Mus musculus Fcf1 – rRNA-processing protein FCF1 homolog

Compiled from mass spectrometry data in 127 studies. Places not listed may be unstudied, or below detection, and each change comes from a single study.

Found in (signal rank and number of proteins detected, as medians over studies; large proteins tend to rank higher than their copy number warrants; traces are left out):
small cell lung cancer cells [rank 1700 of 5700 (1 study)]
activated CD4+ T cells [rank 1600 of 4600 (2 studies)]
CGR8 cells [rank 2000 of 6000 (1 study)]
IMG microglial cells [rank 2500 of 7700 (2 studies, 2100 to 2800)]
J774A.1 cells [rank 2400 of 5900 (1 study)]
retinal progenitor cells [rank 2100 of 4700 (1 study)]
pluripotent stem cells [rank 2700 of 7000 (1 study)]
gastruloids [rank 2300 of 5000 (1 study)]
CD8+ T cells [rank 2800 of 6900 (10 studies, middle half 2400 to 3200)]
embryonic stem cells [rank 2400 of 5000 (21 studies, middle half 2100 to 2800)]
naive CD4+ T cells [rank 2200 of 3800 (3 studies, 1400 to 2200)]
CD4+ T cells [rank 3000 of 7100 (6 studies, 2500 to 4400)]
primary myoblasts [rank 2500 of 5000 (2 studies)]
embryo [rank 2700 of 5700 (1 study)]
BMA3.1A7 cells [rank 2800 of 5500 (1 study)]
immortalized bone marrow-derived macrophages [rank 2800 of 5700 (2 studies, 2400 to 3200)]
MEF cells [rank 2700 of 5100 (1 study)]
lymph node T cells [rank 3200 of 7000 (1 study)]
hematopoietic progenitor cells [rank 3100 of 6600 (1 study)]
head [rank 2900 of 5800 (1 study)]
preCFU-E bone marrow progenitors [rank 2600 of 4400 (1 study)]
anterior presomitic mesoderm [rank 3400 of 7500 (1 study)]
BV-2 cells [rank 3100 of 6200 (3 studies, 2700 to 3700)]
activated B cells [rank 3400 of 7800 (2 studies, 2800 to 4100)]
posterior presomitic mesoderm [rank 3400 of 7400 (1 study)]
LLC cells [rank 3000 of 5500 (1 study)]
Paneth cells (Mus musculus with Salmonella enterica) [rank 2700 of 4600 (1 study)]
T cells [rank 3300 of 6800 (2 studies, 2500 to 4200)]
somites [rank 3500 of 7500 (1 study)]
RAW264.7 cells [rank 3200 of 5700 (2 studies, 2700 to 3600)]
NIH-3T3 cells [rank 3300 of 6200 (2 studies, 3200 to 3400)]
embryonic fibroblasts [rank 3400 of 6500 (9 studies, middle half 3200 to 4200)]
Neuro-2a cells [rank 3600 of 7200 (2 studies, 3500 to 3700)]
pancreatic cancer organoids [rank 3000 of 5100 (1 study)]
fibroblasts [rank 3000 of 4800 (1 study)]
Th17 cells [rank 3400 of 6000 (1 study)]
muscle stem cells [rank 3600 of 6900 (1 study)]
E0771 cells [rank 3400 of 6000 (1 study)]
Paneth cells [rank 3000 of 4600 (1 study)]
marginal zone B cells [rank 3100 of 4900 (1 study)]
splenic marginal zone B cells [rank 3100 of 4900 (1 study)]
colon (Mus musculus with Citrobacter rodentium) [rank 3100 of 4700 (1 study)]
hepatoma cells [rank 4200 of 8600 (1 study)]
kidney glomerulus [rank 4300 of 8800 (1 study)]
Th2 cells [rank 4000 of 7200 (2 studies, 3300 to 4700)]
mIMCD3 cells [rank 3600 of 5400 (1 study)]
microglia [rank 4200 of 7200 (2 studies, 3400 to 4900)]
cytotoxic T cells [rank 4200 of 6600 (5 studies, 3400 to 4600)]
mini-oocytes [rank 4000 of 6000 (1 study)]
tenocytes [rank 4200 of 6200 (1 study)]
γδT17 cells [rank 4100 of 6100 (1 study)]
intestinal epithelial cells [rank 4700 of 7300 (1 study)]
paw skin [rank 4600 of 6900 (2 studies, 4200 to 4900)]
stomach [rank 4800 of 7700 (1 study)]
glomeruli [rank 5500 of 9700 (1 study)]
thymus [rank 5000 of 7900 (2 studies, 4900 to 5100)]
blood progenitor cells [rank 5200 of 8300 (1 study)]
spleen [rank 5300 of 8200 (4 studies, 4700 to 6000)]
MIN6 cells [rank 5500 of 8300 (1 study)]
spinal cord stem cell cultures [rank 5300 of 7700 (1 study)]
testis [rank 5800 of 8600 (1 study)]
colon [rank 5900 of 8800 (1 study)]
spinal cord macrophages [rank 5800 of 8400 (1 study)]

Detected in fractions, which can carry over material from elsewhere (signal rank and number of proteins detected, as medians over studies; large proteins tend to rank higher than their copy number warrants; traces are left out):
embryonic stem cells, chromatin [rank 350 of 4200 (3 studies, 200 to 1200)]
embryonic stem cells, nucleus [rank 740 of 6700 (1 study)]
pluripotent stem cells, chromatin [rank 730 of 5600 (1 study)]

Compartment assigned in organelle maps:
nucleus, non-chromatin [E14TG2a cells]

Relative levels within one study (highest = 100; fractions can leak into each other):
blastocyst 100, 8-cell embryo 38, morula 30
fractions of neural stem cells: nucleus 100, cytosol 66, whole 45

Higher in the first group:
mouse oocytes and preimplantation embryos | 8-cell embryo vs 4-cell embryo | quantified only in 8-cell (n=3)
primary B cells from mouse lymph nodes, activated in culture | LPS + IL-4 stimulation vs naive | 4-fold (n=3)
splenic CD23+ B cells from mice, purified and stimulated in vitro | TLR9 ligand added vs none, in wild-type B cells stimulated with anti-IgM and anti-CD40 | 1.6-fold (n=4)
splenic CD23+ B cells from mice, purified and stimulated in vitro | TLR9 ligand added vs none, in Rock1 knockout B cells stimulated with anti-IgM and anti-CD40 | 1.5-fold (n=4)
B cells purified from lymph nodes of adult C57BL/6 mice | anti-CD40 + IL-4 (40 h) vs naive | 1.8-fold (n=3)
B cells purified from lymph nodes of adult C57BL/6 mice | anti-IgM (40 h) vs naive | 1.9-fold (n=3)
B cells purified from lymph nodes of adult C57BL/6 mice | anti-IgM + anti-CD40 (40 h) vs naive | 2.2-fold (n=3)
B cells purified from lymph nodes of adult C57BL/6 mice | anti-IgM + anti-CD40 + IL-4 (40 h) vs naive | 2.2-fold (n=3)
B cells purified from lymph nodes of adult C57BL/6 mice | anti-IgM + IL-4 (40 h) vs naive | 1.9-fold (n=3)
primary CD4+ T cells from mice transduced with an empty vector | CD3/CD28 activation for 24 h vs non-stimulated, empty vector | 1.5-fold (n=4)
primary CD4+ T cells from mice transduced with an empty vector | CD3/CD28 activation for 48 h vs non-stimulated, empty vector | 1.8-fold (n=4)
CD8+ T cells from wild-type mice | CD3/CD28 stimulation for 48 h vs not stimulated, Foxk1 knockout | 2.1-fold (n=4)
EpCAM+ colonic epithelial cells sorted from distal colon of C57BL/6 mice | CRM12 C. rodentium-attached cells (6 dpi) vs uninfected | 1.5-fold (n=3)
mouse embryonic fibroblasts and early iPSC colonies during reprogramming with Yamanaka factors | CYLD-deficient vs wild-type, day 3 of reprogramming | 1.5-fold (n=3)
mouse embryonic fibroblasts and early iPSC colonies during reprogramming with Yamanaka factors | CYLD-deficient vs wild-type, day 4 of reprogramming | 1.9-fold (n=3)
mouse embryonic fibroblasts and early iPSC colonies during reprogramming with Yamanaka factors | day 3 vs day 0 of reprogramming, wild-type | 1.6-fold (n=3)
mouse embryonic fibroblasts and early iPSC colonies during reprogramming with Yamanaka factors | day 3 vs day 0 of reprogramming, CYLD-deficient | 2.2-fold (n=3)
immortalized bone-marrow-derived macrophages from mice | transfected Kdo2-lipid A (1 ng/mL, 24 h) vs untreated | 4.5-fold (n=3)
liver of mice | liver-specific Lonp1 knockout vs wild type | 2.3-fold (n=3)
mouse MBEC4 brain microvascular endothelial cells | low arginine vs normal arginine medium, both with DMSO | 1.7-fold (n=3)
mouse MBEC4 brain microvascular endothelial cells | low arginine vs normal arginine medium, both with GCN2iB | 1.5-fold (n=3)
allograft tumors of mouse melanoma cells grown in C57BL/6 mice | Ndufs4 knockout vs non-targeting control | 1.5-fold (n=4)
back skin of adult mice | imiquimod with vehicle gel vs vehicle gel only | 1.5-fold (n=6)

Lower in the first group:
splenic follicular B cells from mice, sorted and activated in culture with anti-IgM and IL-4 for 24 h | Myc knockout vs control | 1.8-fold (n=3)
EpCAM+ colonic epithelial cells sorted from distal colon of C57BL/6 mice | C. rodentium-attached vs non-attached cells, wild-type infection at 6 dpi | 2.2-fold (n=3)
mini-gut organoids grown from mouse Lgr5+ intestinal stem cells in Matrigel | differentiated enterocyte-like state (Wnt inhibition with IWP-2) vs crypt-like state (Wnt stimulation with CHIR99021) | 4.8-fold (n=3)
macrophages differentiated in culture from mouse Hoxb8 progenitors with M-CSF | poly(I:C) (10 µg/ml, 24 h) vs untrained | 1.6-fold (n=4)

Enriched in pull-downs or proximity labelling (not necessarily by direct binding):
EU-RNA click-chemistry pull-downs from mouse embryonic stem cells | EU-labelled vs no-EU control, 0 h of NANOG degradation | quantified only in EU 0 h (n=3)
EU-RNA click-chemistry pull-downs from mouse embryonic stem cells | EU-labelled vs no-EU control, 6 h of NANOG degradation | 6-fold (n=3)

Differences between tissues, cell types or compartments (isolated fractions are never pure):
mouse neural stem cells | nucleus vs whole cell input | 2.2-fold higher (n=4)
mouse neural stem cells | nucleus vs cytosol | 1.5-fold higher (n=4)
Mus musculus | pDC vs cDC2 | 1.9-fold lower (n=4)